**Serine/threonine-protein phosphatase 2A 56 kDa regulatory subunit (PPP2R5A) in Sus scrofa**

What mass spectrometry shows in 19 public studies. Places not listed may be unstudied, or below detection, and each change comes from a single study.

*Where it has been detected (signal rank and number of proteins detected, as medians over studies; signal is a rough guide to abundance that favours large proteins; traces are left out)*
  breast | rank 460 of 2200 (1 study)
  stomach fundus | rank 1000 of 2400 (1 study)
  right ventricle | rank 1500 of 5000 (1 study)
  left atrium | rank 1500 of 5200 (1 study)
  left ventricle | rank 1500 of 5000 (1 study)
  right atrium | rank 1600 of 5200 (1 study)
  heart left ventricle | rank 1400 of 3500 (1 study)
  sperm | rank 1000 of 1700 (1 study)
  skeletal muscle | rank 1500 of 3000 (1 study)
  sperm | rank 1100 of 1800 (1 study)
  liver | rank 2300 of 5600 (1 study)
  duodenum | rank 1800 of 3500 (1 study)
  lung | rank 2000 of 4200 (2 studies, 1500 to 2500)
  pancreatic ductal organoids | rank 2900 of 8300 (1 study)
  lung | rank 2200 of 4600 (1 study)
  longissimus dorsi muscle | rank 2400 of 5100 (1 study)
  pancreas | rank 2800 of 6900 (1 study)
  proximal colon | rank 2000 of 3500 (1 study)
  lung upper lobe | rank 2000 of 2900 (1 study)
  lung lower lobe | rank 2100 of 3200 (1 study)
  peripheral blood mononuclear cells | rank 2000 of 2800 (1 study)
  granulosa cells | rank 2700 of 4300 (1 study)
  caudate nucleus | rank 2900 of 5100 (1 study)
  cerebral cortex | rank 3000 of 4600 (1 study)
  anterior pituitary cells | rank 4100 of 6400 (1 study)